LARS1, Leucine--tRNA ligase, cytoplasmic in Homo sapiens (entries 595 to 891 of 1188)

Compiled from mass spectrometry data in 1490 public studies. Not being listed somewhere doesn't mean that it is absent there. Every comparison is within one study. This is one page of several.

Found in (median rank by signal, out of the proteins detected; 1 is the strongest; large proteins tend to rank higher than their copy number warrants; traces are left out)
pancreatic tumor  rank 1000 of 5100 (4 studies, 670 to 1400)
AC16 cells  rank 1200 of 6500 (2 studies, 840 to 1500)
CA1 region of hippocampus  rank 1000 of 5300 (1 study)
pancreatic tumor epithelium  rank 810 of 3200 (1 study)
colon goblet cells  rank 1200 of 6800 (1 study)
HFF-1 cells  rank 990 of 4700 (4 studies, 550 to 1100)
cardiac microtissue  rank 830 of 3300 (1 study)
SCC61 cells  rank 840 of 3300 (1 study)
SK-HEP-1 cells  rank 880 of 3600 (1 study)
metastatic tumor  rank 660 of 2100 (1 study)
leukemic stem/progenitor cells  rank 1300 of 7800 (1 study)
induced regulatory T cells  rank 870 of 3500 (1 study)
blood platelets  rank 900 of 3700 (2 studies, 540 to 1300)
HK-2 cells  rank 1000 of 4600 (2 studies, 760 to 1300)
sperm  rank 860 of 3300 (8 studies, middle half 400 to 1100)
BEAS-2B cells  rank 1100 of 5200 (2 studies, 700 to 1500)
colorectal tumor  rank 950 of 4000 (5 studies, 570 to 1700)
CD3+ T cells  rank 840 of 3100 (1 study)
neurons  rank 1100 of 5800 (1 study)
transplanted colon organoids  rank 1000 of 4700 (1 study)
perirhinal cortex  rank 1100 of 4900 (1 study)
HEK293A cells  rank 1000 of 4400 (1 study)
cardiac organoids  rank 1100 of 5200 (2 studies, 1000 to 1200)
bone marrow leukemic blasts  rank 710 of 2200 (1 study)
hepatic progenitor cells  rank 890 of 3400 (1 study)
keratinocytes  rank 990 of 4100 (6 studies, 370 to 1100)
lymph node  rank 700 of 2000 (1 study)
monocytes (Homo sapiens with Zika virus)  rank 830 of 2800 (1 study)
SW1710 cells  rank 780 of 2500 (1 study)
exocrine pancreas parenchyma  rank 770 of 2500 (1 study)
2-cell embryo  rank 1200 of 6100 (1 study)
N/TERT-1 keratinocytes  rank 1300 of 6900 (1 study)
OVCAR-3 cells  rank 1500 of 8700 (2 studies, 790 to 2100)
DLD-1 cells  rank 980 of 3800 (9 studies, middle half 690 to 1200)
B cells  rank 850 of 2900 (3 studies, 730 to 1600)
kidney tubules  rank 1100 of 5000 (1 study)
cardiac fibroblasts  rank 900 of 3200 (2 studies, 470 to 1300)
CD8+ CAR-T cells  rank 1300 of 6400 (1 study)
coronary artery endothelial cells  rank 1000 of 3900 (4 studies, 270 to 1500)
frontal lobe  rank 870 of 3000 (1 study)
C3A cells  rank 940 of 3400 (1 study)
monocyte-derived macrophages  rank 1100 of 4300 (9 studies, middle half 990 to 1700)
double-positive cells  rank 1200 of 5800 (1 study)
articular chondrocytes  rank 1400 of 7200 (1 study)
epithelial cells  rank 870 of 2900 (1 study)
iPSC-derived macrophages  rank 1100 of 4500 (4 studies, 860 to 1500)
MUTZ-3 cells  rank 1100 of 4200 (1 study)
oral squamous cell carcinoma  rank 1100 of 4600 (1 study)
CD8+ T cells  rank 850 of 2600 (3 studies, 630 to 870)
kidney cortex  rank 1100 of 4600 (2 studies, 1100 to 1200)
hematopoietic stem cells  rank 980 of 3500 (1 study)
vertebra  rank 1300 of 5700 (1 study)
placenta  rank 660 of 1600 (1 study)
CD4+ CAR-T cells  rank 1200 of 5100 (1 study)
mature monocyte-derived dendritic cells (Homo sapiens with human herpesvirus 2)  rank 1000 of 3800 (1 study)
entorhinal cortex  rank 1200 of 4800 (1 study)
soleus muscle  rank 1200 of 4700 (2 studies, 320 to 2000)
skin  rank 950 of 3200 (10 studies, middle half 570 to 1300)
PANC-1 and stellate cell co-culture  rank 800 of 2200 (1 study)
mature monocyte-derived dendritic cells (Homo sapiens with human herpesvirus 1)  rank 1000 of 3800 (1 study)
cortical plate  rank 870 of 2600 (1 study)
thyroid gland  rank 1100 of 4100 (2 studies, 850 to 1400)
143B cells  rank 1200 of 4500 (1 study)
HMEC-1 cells  rank 990 of 3300 (1 study)
monocyte-derived mature dendritic cells (Homo sapiens with Human alphaherpesvirus 2)  rank 1100 of 3900 (1 study)
intermediate monocytes  rank 1100 of 4100 (1 study)
adrenal gland  rank 1400 of 6300 (3 studies, 1300 to 1600)
bronchoalveolar lavage fluid  rank 1200 of 4600 (1 study)
MKN45 cells  rank 860 of 2400 (1 study)
right atrium  rank 1300 of 5200 (2 studies, 950 to 1600)
BJ fibroblasts  rank 870 of 2500 (1 study)
monocyte-derived mature dendritic cells (Homo sapiens with Human alphaherpesvirus 1)  rank 1100 of 3900 (1 study)
MDA-MB-436 cells  rank 720 of 1600 (1 study)
intestinal organoid monolayers (Homo sapiens with microbial community)  rank 1400 of 6300 (1 study)
anterior lens capsule  rank 1300 of 5500 (1 study)
chronic lymphocytic leukemia cells  rank 1100 of 3800 (3 studies, 850 to 1500)
esophageal epithelium  rank 900 of 2500 (1 study)
endometrial organoids  rank 590 of 1100 (1 study)
skin tumor  rank 1500 of 6500 (1 study)
tumor-associated macrophages  rank 1200 of 4700 (2 studies, 880 to 1600)
HSC-6 cells  rank 1000 of 3200 (1 study)
IMR-32 cells  rank 1000 of 3200 (1 study)
pelvis  rank 1400 of 5400 (1 study)
monocyte-derived mature dendritic cells  rank 1100 of 3900 (1 study)
ventricular zone  rank 940 of 2600 (1 study)
RMG-1 cells  rank 930 of 2500 (1 study)
iPSC-derived midbrain dopaminergic neurons  rank 1500 of 6800 (2 studies, 1100 to 1900)
colon  rank 1200 of 4400 (6 studies, 860 to 1800)
ileum  rank 1100 of 3500 (1 study)
jejunal enteroids  rank 1500 of 6700 (1 study)
hCMEC/D3 cells  rank 1400 of 5500 (2 studies, 680 to 2100)
lung adenocarcinoma cells  rank 1600 of 7100 (2 studies, 1100 to 2100)
cultured adipocytes  rank 1500 of 6000 (1 study)
OV231 cells  rank 1600 of 7200 (1 study)
sensorimotor cortex  rank 1100 of 3200 (1 study)
primary hepatocytes  rank 1400 of 5400 (2 studies, 1200 to 1600)
temporal cortex  rank 1300 of 4800 (2 studies, 1300 to 1400)
epidermis  rank 910 of 2300 (3 studies, 580 to 970)
HCA2 fibroblasts  rank 860 of 2000 (1 study)
glomerulus  rank 1000 of 2900 (2 studies, 830 to 1300)
HFF-1 cells (Homo sapiens with Monkeypox virus)  rank 1100 of 3000 (1 study)
mature monocyte-derived dendritic cells  rank 1200 of 3800 (1 study)
HFE145 cells  rank 950 of 2400 (1 study)
CD8+ T cell clones  rank 1000 of 2800 (1 study)
induced hepatocytes  rank 1500 of 5900 (1 study)
bone marrow  rank 1200 of 3800 (2 studies, 1100 to 1300)
neutrophils  rank 1100 of 3200 (3 studies, 710 to 1900)
A549-ACE2 cells (Homo sapiens with Severe acute respiratory syndrome-related coronavirus)  rank 1500 of 5700 (1 study)
cerebral cortex  rank 1500 of 5500 (5 studies, 1200 to 1600)
small airway  rank 1000 of 2600 (1 study)
left ventricle myocardium  rank 1000 of 2700 (1 study)
brain  rank 1300 of 4500 (4 studies, 970 to 1700)
EBC-1 cells  rank 1400 of 5000 (2 studies, 950 to 1900)
air-liquid interface bronchial epithelial cultures (Homo sapiens with Rhinovirus C)  rank 880 of 1900 (1 study)
skull  rank 1300 of 4200 (2 studies, 1100 to 1500)
endometrial stromal cells  rank 720 of 1300 (1 study)
middle temporal gyrus  rank 1200 of 3200 (1 study)
microglia  rank 1700 of 7200 (1 study)
maternal-fetal contact region  rank 720 of 1200 (1 study)
pancreatic cancer cell lines  rank 1200 of 3500 (1 study)
MO3.13 cells  rank 890 of 1800 (4 studies, 330 to 1200)
meningioma  rank 840 of 1600 (2 studies, 530 to 1100)
myotubes  rank 1000 of 2500 (3 studies, 290 to 1500)
sonicate fluid  rank 1100 of 2700 (1 study)
ABC-1 cells  rank 1200 of 3300 (1 study)
kidney  rank 1300 of 3600 (6 studies, 580 to 1500)
stratum corneum  rank 1300 of 3500 (1 study)
HCC38 cells  rank 660 of 960 (1 study)
blood neutrophils  rank 1300 of 4000 (7 studies, 710 to 2300)
high-grade glioma  rank 1200 of 3500 (2 studies, 600 to 1900)
LN-18 cells  rank 1000 of 2300 (1 study)
skeletal muscle fibers  rank 1100 of 2400 (4 studies, 730 to 2200)
prostate  rank 1500 of 4700 (2 studies, 1300 to 1600)
germinal vesicle oocytes  rank 1700 of 6000 (1 study)
naive B cells  rank 920 of 1800 (1 study)
intervertebral disc (Homo sapiens with Mycobacterium tuberculosis)  rank 800 of 1400 (1 study)
left atrium  rank 1600 of 5300 (1 study)
MDA-MB-435 cells  rank 980 of 2000 (1 study)
pancreatic ductal adenocarcinoma cells  rank 830 of 1400 (1 study)
glomeruli  rank 1400 of 4000 (2 studies, 1200 to 1500)
liver  rank 1500 of 4700 (19 studies, middle half 1300 to 2000)
prostate tumor xenograft  rank 860 of 1500 (1 study)
vertebra bone marrow  rank 1600 of 5400 (1 study)
H1944 cells  rank 1100 of 2700 (1 study)
monocytes  rank 1200 of 2900 (4 studies, 1000 to 1400)
skin mast cells  rank 1200 of 2900 (1 study)
platelets  rank 1300 of 3500 (4 studies, 500 to 2100)
H1975 cells  rank 1200 of 3000 (1 study)
ascending colon  rank 1100 of 2300 (1 study)
monocyte-derived dendritic cells  rank 1000 of 2100 (1 study)
adipose tissue mast cells  rank 1200 of 3000 (1 study)
uterine fluid  rank 1100 of 2400 (1 study)
epidermal keratinocytes  rank 1300 of 3400 (2 studies, 1100 to 1600)
adipose-derived stem cells  rank 1300 of 3100 (1 study)
hepatocyte spheroids  rank 1300 of 3200 (3 studies, 1300 to 1700)
lung  rank 1300 of 3400 (9 studies, middle half 800 to 1600)
urinary bladder  rank 1600 of 4600 (1 study)
blood  rank 1400 of 3400 (1 study)
embryo  rank 810 of 1200 (1 study)
pancreatic stroma  rank 1100 of 2000 (1 study)
mitral valve  rank 1300 of 3000 (1 study)
bile duct  rank 1600 of 4600 (1 study)
gingival crevicular fluid (Homo sapiens with microbial community)  rank 1200 of 2500 (1 study)
gastric tumor tissue  rank 930 of 1500 (1 study)
kidney organoids  rank 1500 of 3800 (2 studies, 1300 to 1700)
umbilical cord blood  rank 1100 of 2200 (1 study)
pelvis bone marrow  rank 1800 of 5500 (1 study)
NCM460 cells  rank 900 of 1300 (1 study)
pancreatic tumor stroma  rank 1100 of 1900 (1 study)
blood serum  rank 900 of 1300 (1 study)
teratoma  rank 1400 of 3400 (1 study)
substantia nigra  rank 1800 of 5000 (2 studies, 1100 to 2500)
hepatocytes  rank 1500 of 3500 (7 studies, 290 to 2300)
adrenal medulla  rank 1200 of 2400 (1 study)
dorsolateral prefrontal cortex  rank 1400 of 2800 (1 study)
HepaRG cells  rank 1200 of 2200 (3 studies, 780 to 1300)
amnion  rank 1200 of 2100 (1 study)
tumor interstitial fluid  rank 1200 of 2200 (1 study)
olfactory mucosa  rank 1500 of 3300 (1 study)
intervertebral disc  rank 970 of 1400 (1 study)
head and neck squamous cell carcinoma tumor  rank 2500 of 9200 (1 study)
pancreatic ductal adenocarcinoma xenograft (Homo sapiens with Mus musculus)  rank 1400 of 2800 (1 study)
thyroid  rank 1200 of 2000 (2 studies)
cancer cell lines  rank 2200 of 6900 (2 studies, 140 to 4300)
fibroblastic foci  rank 1400 of 2700 (1 study)
heart  rank 1700 of 4200 (3 studies, 960 to 2100)
stem cell-derived islets  rank 1800 of 4700 (1 study)
left ventricle  rank 1900 of 5000 (5 studies, 1100 to 2400)
skeletal muscle  rank 1500 of 3100 (8 studies, middle half 820 to 1700)
tear fluid  rank 1500 of 3100 (3 studies, 740 to 2100)
cerebellum  rank 1700 of 3700 (4 studies, 1200 to 2100)
epithelium overlying fibroblastic foci  rank 1400 of 2500 (1 study)
jejunal mucosa  rank 2200 of 6400 (1 study)
occipital cortex  rank 1700 of 3800 (1 study)
right atrial appendage  rank 1700 of 3900 (1 study)
ovary  rank 1700 of 3600 (2 studies, 1500 to 1900)
cancer-associated fibroblasts  rank 2300 of 6700 (2 studies, 730 to 3900)
hippocampus  rank 1800 of 4200 (3 studies, 650 to 2100)
hepatocyte-like cells  rank 1600 of 3300 (1 study)
HBLAK cells  rank 1400 of 2400 (1 study)
skull bone marrow  rank 1900 of 4300 (1 study)
HCT-15 cells  rank 2200 of 5900 (2 studies, 1300 to 3200)
spleen  rank 1700 of 3200 (1 study)
temporal lobe  rank 1800 of 3800 (1 study)
1411H cells  rank 1400 of 2100 (1 study)
lung microvascular endothelial cells  rank 2000 of 4600 (1 study)
interventricular septum  rank 2200 of 5400 (1 study)
right ventricle myocardium  rank 1600 of 2600 (1 study)
infrarenal aorta  rank 1500 of 2300 (1 study)
SCC-25 cells  rank 1800 of 3300 (1 study)
dermis  rank 1600 of 2500 (2 studies, 1400 to 1700)
meninges  rank 1800 of 3100 (1 study)
placental villi (Homo sapiens with Zika virus)  rank 1800 of 3200 (1 study)
frontal cortex  rank 1900 of 3700 (3 studies, 1500 to 2000)
olfactory bulb  rank 1800 of 3000 (2 studies, 1500 to 2100)
blastocyst  rank 2400 of 5800 (1 study)
trigeminal ganglion  rank 1500 of 2300 (1 study)
amniotic fluid cells  rank 1700 of 2700 (1 study)
muscle-tendon tissue  rank 1800 of 3000 (1 study)
jejunal enterocytes  rank 2600 of 6200 (1 study)
brainstem  rank 2100 of 4000 (1 study)
femoral artery  rank 2000 of 3600 (1 study)
sputum  rank 1700 of 2600 (1 study)
thoracic aorta  rank 2800 of 6800 (1 study)
rectal cancer  rank 2100 of 4000 (1 study)
visceral adipose tissue  rank 1700 of 2500 (1 study)
placental villi  rank 2000 of 3200 (1 study)
alveolar type 2 epithelial cells  rank 1800 of 2600 (1 study)
myocardium  rank 1900 of 2800 (1 study)
medulla oblongata  rank 2000 of 2900 (1 study)
aortic valve  rank 2300 of 3800 (1 study)
temporal artery  rank 2500 of 4200 (1 study)
occipital artery  rank 2600 of 4200 (1 study)
parietal cortex  rank 2500 of 3700 (1 study)
PEO1 cells  rank 3400 of 6300 (1 study)

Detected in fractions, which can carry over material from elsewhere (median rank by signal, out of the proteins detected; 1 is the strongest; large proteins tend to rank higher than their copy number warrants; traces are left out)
fibroblasts, cytosol (Homo sapiens with Murine respirovirus)  rank 83 of 5900 (1 study)
fibroblasts, cytosol  rank 85 of 6100 (1 study)
HEK293 cells, polysome fractions 9-10  rank 80 of 2900 (1 study)
MDA-MB-231 cells, sheddome supernatant  rank 68 of 2100 (1 study)
iPSC-derived cortical neurons, insoluble fraction  rank 99 of 3200 (1 study)
HEK293T cells, microsomes  rank 150 of 6400 (1 study)
HEK293 cells, soluble fraction  rank 140 of 4300 (1 study)
primary NK cells, extracellular vesicles  rank 94 of 1700 (1 study)
K562 cells, NP-40-soluble fraction  rank 170 of 5400 (1 study)
Huh7 cells, cytoplasm  rank 200 of 5700 (1 study)
HEK293 cells, cytosol  rank 140 of 2200 (2 studies, 100 to 180)
L363 cells, cell surface  rank 170 of 3000 (1 study)
HEK293 cells, polysome fractions 11-20  rank 150 of 2300 (1 study)
HCT116 cells, cytoplasm  rank 180 of 3000 (2 studies, 120 to 240)
MIA PaCa-2 cells, membranes  rank 160 of 2300 (1 study)
HEK293T cells, FUS droplets  rank 170 of 2400 (1 study)
substantia nigra pars compacta, neuromelanin granules  rank 120 of 1200 (1 study)
MOLM-14 cells, extracellular vesicles  rank 190 of 2800 (1 study)
Jurkat cells, extracellular vesicles  rank 220 of 3100 (2 studies, 150 to 300)
ARH-77 cells, cell surface  rank 210 of 2500 (1 study)
KOPN-8 cells, cell surface  rank 200 of 2100 (1 study)
BV-173 cells, cell surface  rank 220 of 2500 (1 study)
BEL-1 cells, cell surface  rank 210 of 2300 (1 study)
K562 cells, lysosomal insoluble fraction  rank 270 of 3600 (1 study)
plasma cells, cell surface  rank 270 of 3500 (1 study)
SW1353 cells, ribosomes  rank 88 of 360 (1 study)
C-33 A cells, cytoplasm  rank 220 of 2300 (1 study)
DiFi cells, extracellular nanoparticles  rank 170 of 1300 (1 study)
MIHA cells, extracellular vesicles  rank 210 of 1800 (1 study)
Expi293F cells, extracellular vesicles  rank 270 of 2900 (1 study)
H1299 cells, nuclear inclusions  rank 300 of 3300 (1 study)
K562 cells, extracellular vesicles  rank 220 of 1700 (2 studies, 190 to 240)
SUP-B15 cells, cell surface  rank 260 of 2300 (1 study)
retinal pigment epithelium, mitochondria-enriched fraction  rank 340 of 4100 (1 study)
HEK293T cells, extracellular vesicles  rank 260 of 2300 (4 studies, 240 to 660)
fibroblasts, organelles  rank 440 of 6700 (1 study)
pancreatic cancer cell lines, culture medium  rank 360 of 4100 (1 study)
fibroblasts, organelles (Homo sapiens with Murine respirovirus)  rank 460 of 6700 (1 study)
RPMI 8226 cells, cell surface  rank 300 of 2900 (2 studies, 270 to 340)
HEK293F cells, cytoplasm  rank 430 of 5700 (1 study)
MOLM-13 cells, mitochondria  rank 260 of 2100 (1 study)
KM12L4a cells, culture medium  rank 300 of 2700 (1 study)
colorectal cancer cell lines, culture medium  rank 380 of 4100 (1 study)
HEK293F cells, cytosol  rank 320 of 2900 (1 study)
AMO-1 cells, cell surface  rank 310 of 2600 (3 studies, 260 to 400)
lung cancer cell lines, culture medium  rank 400 of 4100 (1 study)
COLO 205 cells, extracellular vesicles  rank 290 of 2100 (1 study)
OE21 cells, culture medium  rank 220 of 1200 (1 study)
metastatic melanoma tissue, extracellular vesicles  rank 500 of 6000 (1 study)
HEK293 cells, chromatin  rank 430 of 4500 (1 study)
cancer-associated fibroblasts, culture medium  rank 410 of 4100 (1 study)
IMR-90 cells, insoluble fraction  rank 560 of 7300 (1 study)
kidney organoids, cellular fraction  rank 420 of 4100 (1 study)
angular gyrus, sarkosyl-insoluble fraction  rank 570 of 7500 (1 study)
naive pluripotent stem cells, chromatin  rank 490 of 5600 (1 study)
LoVo cells, extracellular vesicles  rank 300 of 2000 (1 study)
trophectoderm stem cells, nanovesicles  rank 310 of 2100 (1 study)
NGP cells, plasma membrane  rank 500 of 5500 (1 study)
keratinocytes, integrin adhesion complexes  rank 260 of 1500 (1 study)
SHEP21N cells, membranes  rank 390 of 3200 (1 study)
HEK293F cells, sucrose cushion pellet  rank 310 of 2000 (1 study)
MDA-MB-231 cells, culture medium  rank 380 of 2800 (2 studies, 180 to 580)